== sdf2l1 Stromal cell-derived factor 2-like 1 in Danio rerio [A2BIR7] ==

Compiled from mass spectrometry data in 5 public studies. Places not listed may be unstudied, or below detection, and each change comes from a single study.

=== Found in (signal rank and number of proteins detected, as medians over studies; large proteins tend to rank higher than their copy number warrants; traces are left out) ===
• PAC2 cells; rank 1400 of 6400 (1 study)
• liver; rank 1800 of 5200 (1 study)
• embryo; rank 2300 of 3800 (1 study)
• sperm; rank 2600 of 4700 (1 study)
• larval trunk; rank 2900 of 5700 (1 study)